**Arabidopsis thaliana PME3 (Pectinesterase/pectinesterase inhibitor 3)**

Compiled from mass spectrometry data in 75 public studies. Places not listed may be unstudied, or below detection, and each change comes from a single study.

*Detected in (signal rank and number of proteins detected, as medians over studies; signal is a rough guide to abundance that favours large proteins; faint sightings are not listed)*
leaf trichomes — #69 of 940 (1 study)
root — #210 of 4800 (7 studies, 32 to 580)
whole plant — #330 of 4600 (5 studies, 200 to 1400)
leaf — #250 of 2100 (17 studies, middle half 180 to 380)
shoot — #380 of 4100 (6 studies, 79 to 570)
seedling (Arabidopsis thaliana with Actinacidiphila cocklensis) — #330 of 2400 (1 study)
seedling (Arabidopsis thaliana with Actinacidiphila bryophytorum) — #340 of 2400 (1 study)
rosette — #360 of 2500 (5 studies, 140 to 960)
seedling — #520 of 3800 (20 studies, middle half 290 to 710)
cultured cells — #650 of 5100 (2 studies, 400 to 910)
phyllosphere (Methylobacterium extorquens with Arabidopsis thaliana) — #430 of 2200 (1 study)
leaf epidermis (Arabidopsis thaliana with Fusarium graminearum) — #770 of 3600 (1 study)
cell suspension culture — #1000 of 4800 (1 study)
leaf epidermis — #1100 of 3700 (1 study)
seed — #1200 of 4600 (2 studies, 1000 to 1500)
dry seed — #1200 of 2800 (1 study)

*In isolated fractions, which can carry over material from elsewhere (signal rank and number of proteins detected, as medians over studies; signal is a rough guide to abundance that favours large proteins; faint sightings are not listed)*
rosette, apoplast — #9 of 820 (1 study)
leaf nuclei, nuclear extract — #29 of 1600 (1 study)
inflorescence, nuclei-enriched extract — #120 of 3200 (1 study)
leaf, chloroplasts — #200 of 1400 (1 study)
seed, polysomes — #420 of 5300 (1 study)
leaf, cell wall — #300 of 2300 (1 study)
chloroplasts — #400 of 3700 (1 study)
hypocotyl, membranes — #210 of 910 (1 study)
leaf apoplast, apoplastic fluid (Arabidopsis thaliana with Albugo laibachii) — #410 of 2000 (1 study)
leaf apoplast, apoplastic fluid (Arabidopsis thaliana with Albugo candida) — #430 of 2000 (1 study)
leaf, membranes — #530 of 2600 (1 study)
seed, monosomes — #970 of 6300 (1 study)
root, plasma membrane — #1100 of 4800 (1 study)

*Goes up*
YFP-AFP2 overexpression vs dwa1 dwa2 double mutant, both in dwa1 dwa2 background [dry seeds of Arabidopsis thaliana]: 1.8-fold (n=3)
20 mM H2O2 (30 min) vs water control [rosettes of three-week-old Arabidopsis thaliana Col-0 plants]: 2-fold (n=5)
48 h vs 26 h after imbibition [seeds of Arabidopsis thaliana Col-0]: 4.8-fold (n=3)
150 mM NaCl for 2 days vs untreated, in Col-0 [seedlings of Arabidopsis thaliana Col-0]: 2.2-fold (n=3)
nitrogen starvation vs control with nitrogen, in atg5 knockout [Arabidopsis thaliana plants]: 2.5-fold (n=4)

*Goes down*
phosphate vs phosphate-starved [Arabidopsis thaliana suspension cell cultures]: 1.6-fold (n=4)
10 mM KNO3 vs 1 mM KNO3, in anac mutant [roots of 11-day-old Arabidopsis thaliana seedlings]: 1.6-fold (n=3)
Cvi-0 vs Col-0, imbibed seeds, monosomal fraction [seeds of Arabidopsis thaliana accession Cvi-0 vs seeds of Arabidopsis thaliana accession Col-0]: 2.8-fold (n=3)
Cvi-0 vs Col-0, imbibed seeds, polysomal fraction [seeds of Arabidopsis thaliana accession Cvi-0 vs seeds of Arabidopsis thaliana accession Col-0]: 2.4-fold (n=3)
rof1 rof2 double mutant vs wild type, both after heat acclimation at 37 °C [rof1 rof2 double mutant Arabidopsis thaliana seedlings vs wild-type Arabidopsis thaliana seedlings]: 1.8-fold (n=3)
var1-1 mutant vs wild type, under cold stress at 12 °C [whole Arabidopsis thaliana plants]: 1.8-fold (n=3)
carbon starvation vs control with carbon [Arabidopsis thaliana Col-0 plants]: 1.7-fold (n=4)
nitrogen starvation vs control with nitrogen [Arabidopsis thaliana Col-0 plants]: 2.9-fold (n=4)
nitrogen starvation vs control with nitrogen, in atg7 knockout [Arabidopsis thaliana plants]: 4.3-fold (n=4)
nitrogen starvation vs control with nitrogen, in atg8 nine-gene mutant [Arabidopsis thaliana plants]: 6.2-fold (n=4)

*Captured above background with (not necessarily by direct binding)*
FUL-GFP pull-down vs control anti-GFP IP without FUL-GFP [anti-GFP immunoprecipitates from nuclei of stage 12-16 pistils of Arabidopsis thaliana]: quantified only in Pistil FUL-GFP IP (n=3)
GFP-FREE1 pull-down vs GFP alone [anti-GFP pull-downs from Arabidopsis thaliana seedlings]: quantified only in GFP-FREE1 (n=3)
5PCP-InsP5 bead pull-down vs control beads [shoots of 3-week-old Arabidopsis thaliana seedlings]: 6.2-fold (n=2)

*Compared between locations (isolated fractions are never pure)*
purified trichomes vs trichome-depleted leaf [Arabidopsis thaliana]: 2.4-fold higher (n=4)